# Mechanosensitive cation channel TMEM63B (Tmem63b), Mus musculus [Q3TWI9]

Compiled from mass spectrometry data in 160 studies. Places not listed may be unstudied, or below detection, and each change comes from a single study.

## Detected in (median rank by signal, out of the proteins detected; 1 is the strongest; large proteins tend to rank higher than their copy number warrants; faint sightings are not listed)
spinal cord stem cell cultures; #1100 of 7700 (1 study)
hepatoma cells; #1700 of 8600 (1 study)
cultured hippocampal neurons; #1600 of 4400 (1 study)
late 2-cell embryo; #1800 of 5200 (2 studies, 1700 to 1900)
late 1-cell embryo; #1900 of 5200 (2 studies, 1800 to 2000)
soleus muscle; #1800 of 4900 (2 studies, 1500 to 2200)
MII oocytes; #1900 of 5200 (2 studies, 1800 to 2000)
hippocampal neurons; #2300 of 7300 (2 studies, 2100 to 2500)
cortex; #2300 of 6700 (1 study)
retina; #2200 of 6100 (5 studies, 660 to 3200)
dorsal root ganglion; #2800 of 8800 (2 studies, 2300 to 3300)
podocytes; #2600 of 7400 (1 study)
striatum; #2700 of 7800 (3 studies, 2600 to 4200)
Neuro-2a cells; #2600 of 7200 (2 studies, 2100 to 3100)
cortical neurons; #2500 of 5400 (6 studies, 1600 to 3300)
primary neurons; #3200 of 9200 (1 study)
heart left ventricle; #2400 of 5100 (2 studies, 1800 to 3100)
thalamus; #3300 of 8800 (1 study)
lung; #3100 of 7400 (8 studies, middle half 2800 to 3900)
cardiomyocytes; #2700 of 5500 (1 study)
cortical astrocytes; #3100 of 6500 (1 study)
cerebral cortex; #3100 of 6700 (6 studies, 2300 to 3600)
distal colon; #3000 of 6000 (1 study)
hippocampus; #3100 of 6300 (14 studies, middle half 2600 to 3400)
proximal colon; #3000 of 5900 (1 study)
full-grown oocytes; #2500 of 3800 (2 studies, 2200 to 2700)
brain; #3200 of 6300 (22 studies, middle half 2800 to 3900)
mini-oocytes; #3100 of 6000 (1 study)
colon epithelial cells; #3600 of 7300 (2 studies, 3400 to 3700)
cerebellum; #3400 of 6600 (5 studies, 2800 to 4700)
left ventricle; #2900 of 5000 (2 studies, 2400 to 3500)
heart; #3000 of 5200 (6 studies, 2500 to 3300)
MIN6 cells; #3900 of 8300 (1 study)
cancer-associated fibroblasts; #3200 of 5500 (1 study)
astrocytes; #3600 of 6800 (2 studies, 2700 to 4400)
quadriceps muscle; #2800 of 4000 (1 study)
sciatic nerve; #3700 of 7000 (3 studies, 710 to 4900)
stomach; #3900 of 7700 (2 studies, 3600 to 4200)
ileum; #3500 of 6100 (1 study)
hypothalamus; #3600 of 6300 (5 studies, 2700 to 4100)
mIMCD3 cells; #3400 of 5500 (1 study)
kidney tubules; #3500 of 6100 (2 studies, 3400 to 3600)
CGR8 cells; #3500 of 6000 (1 study)
prefrontal cortex; #3400 of 5600 (4 studies, 2100 to 3900)
C2C12 cells; #3900 of 7200 (1 study)
brain endothelial cells; #4000 of 7200 (1 study)
hepatocytes; #3900 of 7100 (2 studies, 3900 to 4000)
forebrain excitatory neurons; #3200 of 4700 (1 study)
skeletal muscle; #4100 of 7500 (2 studies, 3500 to 4700)
cardiac outflow tract; #3800 of 6200 (1 study)
pancreatic cancer cells; #4100 of 7100 (1 study)
brown adipose tissue; #4400 of 7900 (1 study)
gastruloids; #3700 of 5500 (1 study)
lung fibroblasts; #4200 of 7100 (1 study)
Hepa 1-6 cells; #4400 of 7800 (1 study)
forebrain; #4400 of 7600 (1 study)
NSC-34 cells; #4100 of 6300 (1 study)
kidney; #4200 of 6600 (9 studies, middle half 3500 to 4800)
tenocytes; #4100 of 6200 (1 study)
muscle stem cells; #4300 of 6900 (1 study)
liver; #4400 of 7000 (12 studies, middle half 3400 to 5100)
diaphragm; #4100 of 6100 (1 study)
intestinal epithelial cells; #4600 of 7300 (1 study)
kidney glomerulus; #5200 of 8800 (1 study)
subcutaneous adipose tissue; #5400 of 8700 (1 study)
colon; #5700 of 9400 (2 studies, 4900 to 6600)
embryonic fibroblasts; #5200 of 7700 (3 studies, 4100 to 5200)
large intestine; #5100 of 7300 (1 study)
pancreas; #5400 of 7900 (1 study)
microglia; #5600 of 8300 (2 studies, 4800 to 6400)
visceral adipose tissue; #5900 of 8700 (1 study)

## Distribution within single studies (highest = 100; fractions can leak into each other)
brain 100, liver 58, kidney 47
late 2-cell embryo 100, late 1-cell embryo 96, 4-cell embryo 95, MII oocytes 94, down to blastocyst 36
brain 100, liver 45, kidney 43
brain 100, lung 98, stomach 50, heart 41, down to gonadal adipose tissue 22
dorsal root ganglion 100, dorsal spinal cord 42, paw skin 22, sciatic nerve 20
fractions of 4T1 cells: 2800 g pellet 100, blebbisomes 88, motile vesicles 68, large extracellular vesicles 55, down to small extracellular vesicles 39

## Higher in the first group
cultured primary mouse mast cells | IgE and IL-4 vs untreated | 1.6× (n=4)
cultured primary mouse mast cells | IL-4 and IL-33 vs untreated | 1.8× (n=4)
cultured primary mouse mast cells | IgE, IL-4 and IL-33 vs untreated | 1.9× (n=4)
mouse embryonic fibroblast (MEF) cells | osmotic stress (sucrose 450 mosm/L, 24 h) vs control medium, both Bpgm knockdown | 2.1× (n=5)
polysome fraction from neocortex of CD-1 mice | E17 vs E15.5 | 1.9× (n=3)
oocytes isolated from mouse ovaries | postnatal day 10 vs day 5 | 1.5× (n=6)
oocytes isolated from mouse ovaries | postnatal day 15 vs day 10 | 1.8× (n=6)
synaptic membrane fraction from striatum of mice | glutamatergic neuron-specific Fbxo7 knockout vs wild type | 1.8× (n=3)

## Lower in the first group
adipocyte-derived extracellular vesicles from epididymal white adipose tissue of male C57BL/6J mice, isolated by size-exclusion chromatography | obese vs lean mice, SEC-isolated AdEVs | 1.8× (n=4)
mouse embryonic stem cell-derived gastruloids | 120 h vs 0 h | 2.1× (n=3)
lung tissue of mice | bleomycin vs saline, in Vcan heterozygous mice | 1.8× (n=3)
sciatic nerve of C57BL/6J mice | 14-week-old vs 4-week-old females | 1.7× (n=3)

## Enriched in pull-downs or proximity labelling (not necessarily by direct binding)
anti-HA lysosome immunoprecipitates from mouse Neuro-2a neuroblastoma cells | TMEM192-3xHA anti-HA LysoIP vs untagged background, cells expressing human APOE3 | 13× (n=3)

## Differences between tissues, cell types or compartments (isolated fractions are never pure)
extracellular vesicles from mouse 4T1 breast cancer cells | MoVes vs small EVs | 1.9× higher (n=3)
Mus musculus | cerebellum vs frontal cortex | 1.5× lower (n=8)
Mus musculus | dorsal spinal cord vs dorsal root ganglia | 2.3× lower (n=6)
Mus musculus | kidney vs brain | 2.1× lower (n=2)
Mus musculus | kidney vs brain | 2.3× lower (n=2)
Mus musculus | liver vs brain | 1.7× lower (n=2)
Mus musculus | liver vs brain | 2.3× lower (n=2)
Mus musculus | outer nuclear layer vs photoreceptor segments, in control mice | 13× lower (n=6)

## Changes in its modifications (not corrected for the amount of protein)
S111 phosphorylation (Q3TWI9): mouse Ba/F3 pro-B cells expressing JAK2 V617F | MEK inhibitor vs DMSO | 2.2× lower (n=4)
S111 phosphorylation (UID161977): mouse IB10 embryonic stem cells | 1 Gy X-rays vs unirradiated, 4 h after irradiation | 1.7× higher (n=6)
S111 phosphorylation (UID161977): mouse IB10 embryonic stem cells | 0.1 Gy X-rays vs unirradiated, 24 h after irradiation | 2.4× higher (n=6)
S113 phosphorylation (Q3TWI9): mouse Ba/F3 pro-B cells expressing JAK2 | JAK2 V617F vs wild-type JAK2, both untreated | quantified only in WT untreated (n=4)
S113 phosphorylation (UID161978): mouse IB10 embryonic stem cells | 0.1 Gy X-rays vs unirradiated, 24 h after irradiation | 2.8× higher (n=6)
S114 phosphorylation (Q3TWI9): mouse Ba/F3 pro-B cells expressing JAK2 | ruxolitinib and EPO vs EPO alone, wild-type JAK2 | 2.2× lower (n=4)
S115 phosphorylation (Q3TWI9): mouse Ba/F3 pro-B cells expressing JAK2 | JAK2 V617F vs wild-type JAK2, both untreated | 2.8× higher (n=4)
S115 phosphorylation (Q3TWI9): mouse Ba/F3 pro-B cells expressing JAK2 | EPO vs untreated, wild-type JAK2 | 3× higher (n=4)
S115 phosphorylation (Q3TWI9): mouse Ba/F3 pro-B cells expressing JAK2 | ruxolitinib and EPO vs EPO alone, wild-type JAK2 | 1.8× lower (n=4)
S115 phosphorylation (Q3TWI9): mouse Ba/F3 pro-B cells expressing JAK2 V617F | MEK inhibitor vs DMSO | 1.8× lower (n=4)
S115 phosphorylation (Q3TWI9): ULK1/ULK2 double knockout mouse embryonic fibroblasts | human ULK1 re-expression vs vector control, both starved in HBSS | 4.2× higher (n=5)
S115 phosphorylation (Q3TWI9): mouse embryonic stem cells (E14TG2a) differentiated towards epiblast-like cells | 72 h of epiblast-like cell induction vs untreated | 3.1× higher (n=4)
S115 phosphorylation (UID161980): mouse IB10 embryonic stem cells | 1 Gy X-rays vs unirradiated, 4 h after irradiation | 1.7× higher (n=6)
S115 phosphorylation (UID161980): mouse IB10 embryonic stem cells | 0.1 Gy X-rays vs unirradiated, 24 h after irradiation | 2.4× higher (n=6)
S115 phosphorylation (Q3TWI9): cultured hippocampal neurons from mouse embryos (DIV21) | high KCl (56 mM, 5 min) vs low KCl (5.6 mM, 5 min) | 1.5× higher (n=4)
S755 phosphorylation (Q3TWI9): hippocampus of adult male C57BL/6N mice | pilocarpine-induced status epilepticus vs mock treatment, both 4 h after, diazepam given to both | 1.4× higher (n=4)